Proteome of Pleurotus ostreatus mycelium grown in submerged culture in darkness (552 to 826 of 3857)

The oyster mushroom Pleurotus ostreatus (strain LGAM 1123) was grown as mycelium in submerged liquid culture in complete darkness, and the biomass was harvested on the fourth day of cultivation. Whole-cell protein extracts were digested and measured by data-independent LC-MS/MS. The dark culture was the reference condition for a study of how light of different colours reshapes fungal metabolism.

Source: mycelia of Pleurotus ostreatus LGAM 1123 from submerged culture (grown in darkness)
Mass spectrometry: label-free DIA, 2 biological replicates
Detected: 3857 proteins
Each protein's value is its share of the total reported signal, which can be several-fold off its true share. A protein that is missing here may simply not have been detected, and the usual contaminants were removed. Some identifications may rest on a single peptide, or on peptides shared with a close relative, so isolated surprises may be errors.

PLEOSDRAFT_1068145 UBC core domain-containing protein [A0A067NH25]  0.023%
PLEOSDRAFT_1088573 DUF866-domain-containing protein [A0A067NSK9]  0.023%
PLEOSDRAFT_1090848 Protein transport protein Sec61 subunit beta [A0A067NI33]  0.023%
PLEOSDRAFT_1060105 Protein GVP36 [A0A067N4B4]  0.023%
PLEOSDRAFT_1095023 3'(2'),5'-bisphosphate nucleotidase [A0A067N428]  0.023%
PLEOSDRAFT_1067547 T-complex protein 1 subunit epsilon [A0A067NCS9]  0.023%
TIF6 Eukaryotic translation initiation factor 6 [A0A067NCR9]  0.023%
PLEOSDRAFT_1089035 Peptide hydrolase [A0A067NYE7]  0.023%
PLEOSDRAFT_53073 Aldo_ket_red domain-containing protein [A0A067N250]  0.023%
PLEOSDRAFT_1094192 Trehalase [A0A067NQW1]  0.023%
PLEOSDRAFT_1114418 HTH cro/C1-type domain-containing protein [A0A067NI26]  0.023%
PLEOSDRAFT_1092197 Branched-chain-amino-acid aminotransferase [A0A067NR84]  0.023%
PLEOSDRAFT_155740 SecE/sec61-gamma protein [A0A067NVN9]  0.023%
PLEOSDRAFT_1111045 TSPc domain-containing protein [A0A067NVS1]  0.023%
PLEOSDRAFT_1092760 Transcription elongation regulator 1 [A0A067NLN1]  0.023%
PLEOSDRAFT_1101265 BAR-domain-containing protein [A0A067NTB9]  0.023%
PLEOSDRAFT_1110795 Lysine decarboxylase-like protein [A0A067P1C7]  0.023%
PLEOSDRAFT_1079926 Proteasome subunit beta [A0A067NG50]  0.023%
PLEOSDRAFT_1072199 Putative N19M, NADH-ubiquinone oxidoreductase 9.5 kDa subunit [A0A067NK48]  0.023%
PLEOSDRAFT_1067068 Arf-GAP domain-containing protein [A0A067NGR5]  0.023%
PLEOSDRAFT_36612 AMP_N domain-containing protein [A0A067NF06]  0.023%
PLEOSDRAFT_1087183 FAD-binding PCMH-type domain-containing protein [A0A067N6J9]  0.023%
PLEOSDRAFT_1053697 ARM repeat-containing protein [A0A067NU05]  0.023%
PLEOSDRAFT_1064655 Sorting nexin-3 [A0A067NT86]  0.023%
PLEOSDRAFT_1062909 Mitochondrial carrier [A0A067NVA8]  0.022%
PLEOSDRAFT_1088576 Septin-type G domain-containing protein [A0A067NS47]  0.022%
PLEOSDRAFT_1090482 PKS_ER domain-containing protein [A0A067NL82]  0.022%
PLEOSDRAFT_1067805 Methyltranfer_dom domain-containing protein [A0A067N6P2]  0.022%
PLEOSDRAFT_1052588 V-type proton ATPase subunit H [A0A067P3C8]  0.022%
PLEOSDRAFT_1111376 DUF1909-domain-containing protein [A0A067NU71]  0.022%
PLEOSDRAFT_1065814 Actin-related protein 2 [A0A067NQQ1]  0.022%
PLEOSDRAFT_1091324 Mitochondrial ATP synthase epsilon chain [A0A067NYD2]  0.022%
PLEOSDRAFT_1044908 2-oxoisovalerate dehydrogenase subunit alpha [A0A067ND20]  0.022%
PLEOSDRAFT_1075402 T-complex protein 1 subunit eta [A0A067NTK7]  0.022%
ALA1 Alanine--tRNA ligase [A0A067NZQ8]  0.022%
PLEOSDRAFT_1093240 GLTP domain-containing protein [A0A067NTN6]  0.022%
PLEOSDRAFT_1110221 J domain-containing protein [A0A067P092]  0.022%
PLEOSDRAFT_60737 Proton-translocating NAD(P)(+) transhydrogenase [A0A067P2P7]  0.022%
PLEOSDRAFT_1039838 DIS3-like exonuclease 2 [A0A067NQY3]  0.022%
NDUFS3 NDUFS3, NADH-ubiquinone oxidoreductase 30.4 kDa subunit [A0A067NU46]  0.022%
PLEOSDRAFT_1090919 ATP synthase subunit K, mitochondrial [A0A067N2L3]  0.022%
PLEOSDRAFT_1091334 Pyruvate dehydrogenase E1 component subunit alpha [A0A067NYX2]  0.022%
PLEOSDRAFT_1026341 RRM domain-containing protein [A0A067NG79]  0.022%
PLEOSDRAFT_1098291 Ca2+-binding actin-bundling protein [A0A067N3C6]  0.022%
PLEOSDRAFT_1060916 Fe2OG dioxygenase domain-containing protein [A0A067PBJ0]  0.022%
PLEOSDRAFT_1091748 CDC73_C domain-containing protein [A0A067P1Q9]  0.021%
PLEOSDRAFT_1087775 Arginase [A0A067NZQ5]  0.021%
PLEOSDRAFT_1111604 AB hydrolase-1 domain-containing protein [A0A067P3F5]  0.021%
PLEOSDRAFT_1044754 Sm domain-containing protein [A0A067NE87]  0.021%
PLEOSDRAFT_1068891 Carn_acyltransf domain-containing protein [A0A067N6Q5]  0.021%
PLEOSDRAFT_1053760 Ras-related protein Rab7 [A0A067NRM1]  0.021%
PLEOSDRAFT_1094340 Ras-like protein [A0A067N9K9]  0.021%
COX5A Cytochrome c oxidase subunit 6, mitochondrial [A0A067P5E0]  0.021%
PLEOSDRAFT_25974 VWFA domain-containing protein [A0A067NLS6]  0.021%
NDUFV1 NADH dehydrogenase [ubiquinone] flavoprotein 1, mitochondrial [A0A067P4S0]  0.021%
PLEOSDRAFT_1034365 Homoserine dehydrogenase [A0A067NVT6]  0.021%
PLEOSDRAFT_1102733 Alpha/beta-hydrolase [A0A067NNV3]  0.021%
INT6 Eukaryotic translation initiation factor 3 subunit E [A0A067NJ33]  0.021%
NDUFA12 NADH dehydrogenase [ubiquinone] 1 alpha subcomplex subunit [A0A067NLQ3]  0.021%
PLEOSDRAFT_1074555 Zf-ZPR1-domain-containing protein [A0A067NAG6]  0.021%
PLEOSDRAFT_53382 Peptidyl-prolyl cis-trans isomerase [A0A067N4H8]  0.021%
PLEOSDRAFT_173268 RRM domain-containing protein [A0A067P596]  0.021%
PLEOSDRAFT_1069268 HABP4_PAI-RBP1 domain-containing protein [A0A067P119]  0.021%
PLEOSDRAFT_185889 Proteasome subunit alpha type [A0A067NZJ1]  0.021%
PLEOSDRAFT_1038306 Copper radical oxidase [A0A067NLH2]  0.021%
PLEOSDRAFT_60756 Tryptophan synthase [A0A067NZU3]  0.021%
PLEOSDRAFT_1091865 Coatomer subunit alpha [A0A067NY40]  0.021%
PLEOSDRAFT_1046070 AAA domain-containing protein [A0A067NCM1]  0.021%
NDUFS4 NADH dehydrogenase [ubiquinone] iron-sulfur protein 4, mitochondrial [A0A067NF53]  0.021%
PLEOSDRAFT_1092940 PKS_ER domain-containing protein [A0A067NQU6]  0.02%
PLEOSDRAFT_1102436 AB hydrolase-1 domain-containing protein [A0A067P4Y3]  0.02%
PLEOSDRAFT_170485 AAA domain-containing protein [A0A067NK38]  0.02%
PLEOSDRAFT_1091551 Importin N-terminal domain-containing protein [A0A067NZT9]  0.02%
PLEOSDRAFT_1110788 Dynamin-type G domain-containing protein [A0A067PBZ8]  0.02%
PLEOSDRAFT_158507 Aldo_ket_red domain-containing protein [A0A067NKQ9]  0.02%
PLEOSDRAFT_1054254 PARP-type domain-containing protein [A0A067P415]  0.02%
PLEOSDRAFT_50455 3-isopropylmalate dehydrogenase [A0A067NR73]  0.02%
PLEOSDRAFT_28905 N-acetyltransferase domain-containing protein [A0A067NL35]  0.02%
PLEOSDRAFT_1087899 FAS1 domain-containing protein [A0A067NZZ6]  0.02%
PLEOSDRAFT_1110861 Mitochondrial carrier protein [A0A067PCK0]  0.02%
PLEOSDRAFT_1060769 Phosphoglycerate mutase (2,3-diphosphoglycerate-independent) [A0A067P9H9]  0.02%
PLEOSDRAFT_1052162 Mitochondrial import receptor subunit tom40 [A0A067PA79]  0.02%
PLEOSDRAFT_1056973 Coronin [A0A067NED1]  0.02%
PLEOSDRAFT_1041143 BTB domain-containing protein [A0A067NMQ6]  0.02%
PLEOSDRAFT_1088496 Phosphatidylglycerol/phosphatidylinositol transfer protein [A0A067NRY6]  0.02%
PLEOSDRAFT_1066219 Clathrin heavy chain [A0A067NS58]  0.02%
PLEOSDRAFT_1096842 GRIP domain-containing protein [A0A067NKF6]  0.02%
PLEOSDRAFT_1039782 Peptidase S53 domain-containing protein [A0A067NP30]  0.02%
PLEOSDRAFT_1076287 Uroporphyrinogen decarboxylase [A0A067P115]  0.02%
PLEOSDRAFT_1064622 Coatomer subunit beta [A0A067NJM9]  0.02%
PLEOSDRAFT_1099171 Arginosuccinase [A0A067P9V9]  0.02%
PLEOSDRAFT_1112287 HAD-like protein [A0A067NN04]  0.02%
PLEOSDRAFT_1105781 WD_REPEATS_REGION domain-containing protein [A0A067NS15]  0.02%
PLEOSDRAFT_1110500 Fructose-bisphosphatase [A0A067PBP3]  0.02%
PLEOSDRAFT_1092884 Aldedh domain-containing protein [A0A067P056]  0.02%
PLEOSDRAFT_1088157 Serine--tRNA ligase [A0A067NVM8]  0.02%
PLEOSDRAFT_1093612 FAA_hydrolase domain-containing protein [A0A067NWC0]  0.02%
PLEOSDRAFT_1035721 3-methylcrotonyl-CoA carboxylase [A0A067NWN4]  0.02%
PLEOSDRAFT_1102566 HET domain-containing protein [A0A067NUJ4]  0.019%
PLEOSDRAFT_1008060 Myosin motor domain-containing protein [A0A067N6B0]  0.019%
PLEOSDRAFT_1065936 Fumarate reductase [A0A067NEZ3]  0.019%
PLEOSDRAFT_1091507 Vacuolar ATP synthase subunit D [A0A067PC48]  0.019%
Hydph20 Class I hydrophobin 20 [A0A067N7P3]  0.019%
PLEOSDRAFT_52752 Adenylosuccinate lyase [A0A067NI42]  0.019%
PLEOSDRAFT_1111698 Fungal_trans domain-containing protein [A0A067NVY5]  0.019%
PLEOSDRAFT_1094347 Valine--tRNA ligase [A0A067NC64]  0.019%
PLEOSDRAFT_1088225 S1 motif domain-containing protein [A0A067NVQ6]  0.019%
PLEOSDRAFT_1088435 TRP_N domain-containing protein [A0A067NR68]  0.019%
PLEOSDRAFT_1114105 RRM domain-containing protein [A0A067N6S6]  0.019%
PLEOSDRAFT_1110373 Ras-domain-containing protein [A0A067NY82]  0.019%
PLEOSDRAFT_1054118 Heparinase II/III family protein [A0A067NSB2]  0.019%
PLEOSDRAFT_1093440 NAD-P-binding protein [A0A067NJF7]  0.019%
PLEOSDRAFT_61051 Vacuolar protein sorting-associated protein 35 [A0A067P1M6]  0.019%
PLEOSDRAFT_1036095 Proteasome subunit beta [A0A067NSW7]  0.019%
PLEOSDRAFT_1054346 Isocitrate lyase [A0A067NT45]  0.019%
PLEOSDRAFT_1051881 Transket_pyr domain-containing protein [A0A067NYM5]  0.019%
PLEOSDRAFT_35660 V-SNARE coiled-coil homology domain-containing protein [A0A067N600]  0.019%
PLEOSDRAFT_176123 SBDS domain-containing protein [A0A067NZF1]  0.019%
PLEOSDRAFT_1093639 NAD(P)-binding protein [A0A067NQG5]  0.019%
PLEOSDRAFT_1054175 Sla2 Src like adaptor 2 [A0A067NVL0]  0.019%
PLEOSDRAFT_1096996 Glucosamine-6-phosphate isomerase [A0A067NJF4]  0.019%
PLEOSDRAFT_1089338 Malate synthase [A0A067NHX4]  0.019%
PLEOSDRAFT_1058708 Abhydrolase_3 domain-containing protein [A0A067NKX8]  0.019%
PLEOSDRAFT_1068669 Proteasome endopeptidase complex [A0A067NDT5]  0.019%
PLEOSDRAFT_1102329 NADH-cytochrome b5 reductase [A0A067NWK3]  0.019%
PLEOSDRAFT_20709 Nup54 domain-containing protein [A0A067NYG3]  0.019%
PLEOSDRAFT_1091812 Protein transport protein SEC23 [A0A067P5P8]  0.019%
NDUFA2 NDUFA2, NADH:ubiquinone oxidoreductase 10.5kD subunit [A0A067NHQ0]  0.019%
PLEOSDRAFT_1065355 T-complex protein 1 subunit zeta [A0A067NJJ2]  0.019%
PLEOSDRAFT_1055409 AAA domain-containing protein [A0A067NQZ0]  0.019%
PLEOSDRAFT_1028105 RRM domain-containing protein [A0A067NL48]  0.019%
PLEOSDRAFT_1078749 Aminomethyltransferase [A0A067NCL8]  0.019%
PLEOSDRAFT_1051814 eIF2B_5 domain-containing protein [A0A067NXZ0]  0.019%
PLEOSDRAFT_1054917 ABC transporter domain-containing protein [A0A067NPR6]  0.019%
PLEOSDRAFT_1087797 Guanine nucleotide-binding protein subunit gamma [A0A067PBZ1]  0.019%
PLEOSDRAFT_1114184 Ornithine aminotransferase [A0A067NK58]  0.019%
PLEOSDRAFT_1021177 Glycoside hydrolase family 16 protein [A0A067P8Y3]  0.019%
PLEOSDRAFT_1111981 PRTase-like protein [A0A067NZ44]  0.019%
PLEOSDRAFT_1057892 MADS-box domain-containing protein [A0A067NN98]  0.019%
PLEOSDRAFT_1091554 T-complex protein 1 subunit alpha [A0A067P091]  0.018%
PLEOSDRAFT_1043960 Phosphatidylinositol transfer protein SFH5 [A0A067NGV9]  0.018%
PLEOSDRAFT_61029 Translation initiation factor eIF4e [A0A067P0T4]  0.018%
PLEOSDRAFT_1054407 GTP-binding protein RAB5 [A0A067P5Z3]  0.018%
PLEOSDRAFT_1089322 Peptidase A1 domain-containing protein [A0A067NTG4]  0.018%
PLEOSDRAFT_1054697 Thiolase [A0A067NNW3]  0.018%
PLEOSDRAFT_1062095 Multidrug resistance-associated ABC transporter [A0A067P7X3]  0.018%
PLEOSDRAFT_1110825 Polysaccharide lyase family 14 protein [A0A067PC93]  0.018%
PLEOSDRAFT_1092385 Nop domain-containing protein [A0A067P4Z0]  0.018%
PLEOSDRAFT_1061289 AAA domain-containing protein [A0A067P322]  0.018%
PLEOSDRAFT_1058322 GMP synthase [glutamine-hydrolyzing] [A0A067NKZ6]  0.018%
NDUFA4 NDUFA4, NADH dehydrogenase alpha subcomplex, 9kDa subunit [A0A067NMX5]  0.018%
PLEOSDRAFT_1036410 Histidine--tRNA ligase [A0A067P591]  0.018%
PLEOSDRAFT_1062759 ARM repeat-containing protein [A0A067NS76]  0.018%
PLEOSDRAFT_1036388 Terminase [A0A067NTC4]  0.018%
PLEOSDRAFT_1052012 Adenylyl cyclase-associated protein [A0A067NZ02]  0.018%
PLEOSDRAFT_1092243 Acetyltransferase component of pyruvate dehydrogenase complex [A0A067NUI1]  0.018%
PLEOSDRAFT_1087809 UBC core domain-containing protein [A0A067NZC7]  0.018%
PLEOSDRAFT_1064506 Eukaryotic translation initiation factor 3 subunit M [A0A067NP20]  0.018%
BNA5 Kynureninase [A0A067P9X7]  0.018%
PLEOSDRAFT_1088347 Sterol carrier protein 2 [A0A067NTN9]  0.018%
TIF34 Eukaryotic translation initiation factor 3 subunit I [A0A067NDL9]  0.018%
PLEOSDRAFT_1091468 Guanine nucleotide-binding protein subunit gamma [A0A067PAG5]  0.018%
PLEOSDRAFT_1093789 Arp2/3 complex 34 kDa subunit [A0A067NRP5]  0.018%
PLEOSDRAFT_1035282 alpha-1,2-Mannosidase [A0A067NUL1]  0.018%
PLEOSDRAFT_175834 PKS_ER domain-containing protein [A0A067NU07]  0.018%
COX4 COX4 subunit of cytochrome c oxidase [A0A067P1G9]  0.018%
PLEOSDRAFT_1110201 Proliferating cell nuclear antigen [A0A067P9P4]  0.018%
PLEOSDRAFT_1087559 GPI-anchored domain-containing protein [A0A067NXI3]  0.018%
PLEOSDRAFT_1110655 PHB domain-containing protein [A0A067P2Y9]  0.018%
PLEOSDRAFT_1068464 Acetoin reductase family protein [A0A067N900]  0.018%
PLEOSDRAFT_1053874 Cytoplasmic protein [A0A067P4A9]  0.018%
PLEOSDRAFT_1053846 Peroxisomal biogenesis factor 11 [A0A067P2M7]  0.018%
PLEOSDRAFT_1102341 NAD(P)-bd_dom domain-containing protein [A0A067P674]  0.018%
PLEOSDRAFT_1093339 Vigilin 1 [A0A067NI72]  0.017%
PLEOSDRAFT_1075928 RRM domain-containing protein [A0A067NQ30]  0.017%
PLEOSDRAFT_1042195 AB hydrolase-1 domain-containing protein [A0A067NMC6]  0.017%
PLEOSDRAFT_1094465 Thioredoxin domain-containing protein [A0A067ND49]  0.017%
PLEOSDRAFT_1050622 Cytochrome P450 [A0A067N3Z8]  0.017%
NDUFA8 NADH-ubiquinone oxidoreductase [A0A067NND2]  0.017%
PLEOSDRAFT_1112299 1,4-alpha-glucan-branching enzyme [A0A067NNJ9]  0.017%
PLEOSDRAFT_1054466 Exocyst complex component EXO84 [A0A067NU22]  0.017%
PLEOSDRAFT_1075179 Thiolase [A0A067NSS4]  0.017%
PLEOSDRAFT_1092096 L51_S25_CI-B8 domain-containing protein [A0A067NR48]  0.017%
PLEOSDRAFT_1093271 Diphosphomevalonate decarboxylase [A0A067NKJ0]  0.017%
PLEOSDRAFT_1094205 Calponin homology domain-containing protein [A0A067NE70]  0.017%
PLEOSDRAFT_1067734 Macrofage activating glycoprotein [A0A067N698]  0.017%
PLEOSDRAFT_153474 Aldehyde dehydrogenase (NAD(+)) [A0A067PAH1]  0.017%
QCR8 Cytochrome b-c1 complex subunit 8 [A0A067NXS3]  0.017%
PLEOSDRAFT_1053206 alpha-1,2-Mannosidase [A0A067NVM1]  0.017%
PLEOSDRAFT_1091635 3-hydroxyisobutyrate dehydrogenase [A0A067P0T1]  0.017%
PLEOSDRAFT_22618 ATP-dependent RNA helicase dhh1 [A0A067P5X3]  0.017%
GET3 [A0A067NQZ2]  0.017%
PLEOSDRAFT_1077094 Queuine tRNA-ribosyltransferase catalytic subunit 1 [A0A067NVH8]  0.017%
PLEOSDRAFT_1090424 Actin family [A0A067N9G9]  0.017%
PLEOSDRAFT_1033756 MI domain-containing protein [A0A067P0Z3]  0.017%
PLEOSDRAFT_60840 Peptidyl-prolyl cis-trans isomerase [A0A067P1F7]  0.017%
PLEOSDRAFT_53248 UBX domain-containing protein [A0A067NEQ2]  0.017%
PLEOSDRAFT_1110350 YTH domain-containing protein [A0A067P9A3]  0.017%
PLEOSDRAFT_167621 WD_REPEATS_REGION domain-containing protein [A0A067NP02]  0.017%
PLEOSDRAFT_1053626 Ribose-phosphate diphosphokinase [A0A067P3H0]  0.017%
PLEOSDRAFT_1105826 Sm domain-containing protein [A0A067NIW9]  0.017%
PLEOSDRAFT_44998 O-methylsterigmatocystin oxidoreductase [A0A067NVA2]  0.016%
PLEOSDRAFT_1061383 HTH cro/C1-type domain-containing protein [A0A067PBF8]  0.016%
PLEOSDRAFT_1069900 RRM domain-containing protein [A0A067NVT9]  0.016%
PLEOSDRAFT_32853 CIA30 domain-containing protein [A0A067NLQ1]  0.016%
PLEOSDRAFT_1055210 Aspartyl aminopeptidase [A0A067NMR7]  0.016%
PLEOSDRAFT_172519 Translation machinery-associated protein 22 [A0A067PB87]  0.016%
PLEOSDRAFT_1057224 Dynein light chain [A0A067NFB0]  0.016%
PLEOSDRAFT_1090792 Calmodulin [A0A067N8J8]  0.016%
PLEOSDRAFT_1091621 FACT complex subunit [A0A067PBF3]  0.016%
PLEOSDRAFT_1089747 Thioredoxin domain-containing protein [A0A067NQN6]  0.016%
PLEOSDRAFT_1037158 UPF0160 protein MYG1, mitochondrial [A0A067NUS3]  0.016%
PLEOSDRAFT_39974 Cysteine proteinase 1, mitochondrial [A0A067NWK5]  0.016%
PLEOSDRAFT_1089021 PCI domain-containing protein [A0A067NZU6]  0.016%
COX7A Cytochrome c oxidase subunit 9, mitochondrial [A0A067NSM1]  0.016%
PLEOSDRAFT_1034059 Translocation protein sec66 [A0A067NZ79]  0.016%
PLEOSDRAFT_1057132 Protein phosphatase PP2A regulatory subunit B [A0A067NI17]  0.016%
PLEOSDRAFT_1071002 HIG1 domain-containing protein [A0A067P1C6]  0.016%
PLEOSDRAFT_1080521 AAA domain-containing protein [A0A067PBC2]  0.016%
PLEOSDRAFT_166368 Beta-flanking protein [A0A067P3S1]  0.016%
PLEOSDRAFT_1063776 Glycoside hydrolase family 105 protein [A0A067NZH6]  0.016%
PLEOSDRAFT_1067707 Ubiquitin carboxyl-terminal hydrolase [A0A067NB16]  0.016%
PLEOSDRAFT_1087948 Hydroxyacylglutathione hydrolase [A0A067PBM8]  0.016%
PLEOSDRAFT_1074958 Fumarate hydratase [A0A067NRH1]  0.016%
PLEOSDRAFT_161377 RRM domain-containing protein [A0A067N9Q1]  0.016%
PLEOSDRAFT_1099691 Not1-domain-containing protein [A0A067PCX6]  0.016%
PLEOSDRAFT_45684 DWNN-domain-containing protein [A0A067NFJ9]  0.016%
ATP20 Subunit G of the mitochondrial F1F0 ATP synthase [A0A067NDQ0]  0.016%
PLEOSDRAFT_1081187 Deuterolysin [A0A067P5M2]  0.016%
PLEOSDRAFT_161908 Probable electron transfer flavoprotein subunit beta [A0A067NJ28]  0.016%
PLEOSDRAFT_1091136 Acetyl-coenzyme A synthetase [A0A067P9I9]  0.016%
PLEOSDRAFT_1060814 PCI domain-containing protein [A0A067PB82]  0.016%
PLEOSDRAFT_173501 Piwi-domain-containing protein [A0A067P0K2]  0.016%
PLEOSDRAFT_1064869 Glucose-6-phosphate isomerase [A0A067NV87]  0.016%
PLEOSDRAFT_1103520 Actin-related protein 2/3 complex subunit 3 [A0A067NZC1]  0.016%
PLEOSDRAFT_1055985 PLP-dependent transferase [A0A067NV16]  0.016%
PLEOSDRAFT_1057262 AP-1 complex subunit gamma [A0A067NFG1]  0.016%
PLEOSDRAFT_1089829 M20_dimer domain-containing protein [A0A067NF09]  0.016%
PLEOSDRAFT_1090255 MARVEL domain-containing protein [A0A067NJ94]  0.016%
PLEOSDRAFT_1039684 Phenylalanine--tRNA ligase [A0A067NYY1]  0.016%
PLEOSDRAFT_1092525 SMP-LTD domain-containing protein [A0A067NT85]  0.016%
PLEOSDRAFT_1111329 Chitin deacetylase [A0A067NTY7]  0.016%
PLEOSDRAFT_1090372 ATP-dependent RNA helicase DBP2 [A0A067N956]  0.015%
PLEOSDRAFT_1088755 YjgF-like protein [A0A067NTK9]  0.015%
PLEOSDRAFT_1055630 Eukaryotic translation initiation factor 3 subunit D [A0A067NRI8]  0.015%
PLEOSDRAFT_1089399 Inhibitor I9 domain-containing protein [A0A067NU13]  0.015%
PLEOSDRAFT_1090836 Synaptobrevin homolog YKT6 [A0A067N5U3]  0.015%
PLEOSDRAFT_1072706 Ribose-5-phosphate isomerase [A0A067NGT9]  0.015%
PLEOSDRAFT_1034076 Purine nucleoside phosphorylase [A0A067P0G4]  0.015%
PLEOSDRAFT_1089538 Phosphoenolpyruvate carboxykinase (ATP) [A0A067NUZ3]  0.015%
PLEOSDRAFT_35997 Aldedh domain-containing protein [A0A067N2N1]  0.015%
PLEOSDRAFT_1113637 Ysc84 domain-containing protein [A0A067NPD6]  0.015%
PLEOSDRAFT_1097770 RRM domain-containing protein [A0A067N9P3]  0.015%
PLEOSDRAFT_1111193 NAD(P)-binding protein [A0A067NQF4]  0.015%
PLEOSDRAFT_1112696 mRNA export factor elf1 [A0A067NUI2]  0.015%
PLEOSDRAFT_1062286 Epimerase domain-containing protein [A0A067NPI1]  0.015%
PLEOSDRAFT_1038902 54S ribosomal protein L40, mitochondrial [A0A067NNA6]  0.015%
PLEOSDRAFT_1047285 PH domain-containing protein [A0A067NDJ2]  0.015%
PLEOSDRAFT_1090596 ATP synthase F1 subunit epsilon [A0A067N7H6]  0.015%
PLEOSDRAFT_157751 3-hydroxybutyryl-CoA dehydrogenase [A0A067NN30]  0.015%
PLEOSDRAFT_1061874 Lipid droplet-associated perilipin protein [A0A067NXP9]  0.015%
PLEOSDRAFT_1052387 Pre-mRNA splicing factor [A0A067PCB4]  0.015%
PLEOSDRAFT_1029704 Carbonic anhydrase [A0A067P846]  0.015%
PLEOSDRAFT_1112708 Mitochondrial import inner membrane translocase subunit tim17 [A0A067NID1]  0.015%
PLEOSDRAFT_1113758 ATP-dependent RNA helicase DBP5 [A0A067NL93]  0.015%
PLEOSDRAFT_1093936 NAD-binding protein [A0A067NMF5]  0.015%
PLEOSDRAFT_159040 MGS-like domain-containing protein [A0A067NG73]  0.015%
NDUFS2 NDUFS2, NADH ubiquinone oxidoreductase 49 kd subunit [A0A067NX49]  0.015%
PLEOSDRAFT_1063672 Related to BFR1-Nuclear segregation protein [A0A067NXR7]  0.015%
PLEOSDRAFT_1093866 Copper radical oxidase [A0A067NG07]  0.015%
PLEOSDRAFT_1075208 ATP-grasp domain-containing protein [A0A067NSW0]  0.015%
PLEOSDRAFT_1064490 Vesicular-fusion protein SEC18 [A0A067NNN8]  0.015%
DyP4 DyP-type peroxidase [A0A067N4E7]  0.015%
PLEOSDRAFT_1091014 NAD-binding protein [A0A067N6N9]  0.015%
PLEOSDRAFT_155703 Membrane-associated proteins in eicosanoid and glutathione metabolism [A0A067NVK5]  0.015%